PC O-29:0

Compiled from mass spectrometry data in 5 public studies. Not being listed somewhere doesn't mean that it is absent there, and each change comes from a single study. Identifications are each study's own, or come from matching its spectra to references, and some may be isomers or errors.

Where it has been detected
  HEK293 cells (Homo sapiens)	1 study
  22Rv1 cells (Homo sapiens)	1 study
  HCT116 spheroids (Homo sapiens)	1 study
  HT-29 spheroids (Homo sapiens)	1 study
  MIA PaCa-2 cells (Homo sapiens)	1 study
  cerebral cortex (Mus musculus)	1 study

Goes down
  human HCT 116 colorectal cancer spheroids | cerulenin (IC50, 48 h) vs control | 1.6× (n=5)